Rattus norvegicus Yy1 (Transcription factor YY1) [Q8CHJ4]

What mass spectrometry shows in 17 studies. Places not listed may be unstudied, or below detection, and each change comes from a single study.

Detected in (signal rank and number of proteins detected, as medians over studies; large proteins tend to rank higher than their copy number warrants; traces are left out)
- thymus — #870 of 3800 (1 study)
- R28 cells — #1500 of 4200 (1 study)
- INS-1E cells — #2600 of 10000 (1 study)
- NR8383 cells — #2800 of 6000 (1 study)
- INS-1 cells — #2700 of 5000 (1 study)
- glomerulus — #3000 of 6200 (1 study)
- kidney tubules — #3000 of 5900 (1 study)
- heart — #3400 of 5700 (2 studies, 3100 to 3700)
- cultured neuronal cells — #3800 of 6300 (1 study)
- neurointermediate lobe of pituitary — #4300 of 7300 (2 studies, 4000 to 4500)
- heart primordium — #4400 of 7200 (1 study)
- kidney — #4500 of 7600 (2 studies, 4500 to 4600)
- bone marrow mesenchymal stromal cells — #4700 of 7300 (1 study)

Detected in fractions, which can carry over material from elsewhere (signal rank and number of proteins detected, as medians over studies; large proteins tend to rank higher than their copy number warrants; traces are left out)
- INS-1E cells, membranes — #1700 of 9300 (1 study)

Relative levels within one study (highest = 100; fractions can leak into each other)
- fractions of INS-1E cells: membranes 100, whole 60, nucleus 46, cytoplasm 28

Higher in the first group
- membrane-enriched fraction of rat L6 myoblast cell line differentiated into myotubes; 3 days of differentiation vs undifferentiated myoblasts: 1.8-fold (n=3)
- membrane-enriched fraction of rat L6 myoblast cell line differentiated into myotubes; 7-day myotubes vs undifferentiated myoblasts: 2.3-fold (n=3)

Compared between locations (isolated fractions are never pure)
- Rattus norvegicus INS-1E cells; cytoplasm vs total lysate: 2.7-fold lower (n=3)

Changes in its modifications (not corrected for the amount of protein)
- S117 phosphorylation (Q8CHJ4): rat cardiac cells in an in vitro model of myocardial hypertrophy and fibrosis; myocardial hypertrophy and fibrosis model vs control: 1.6-fold lower (n=3)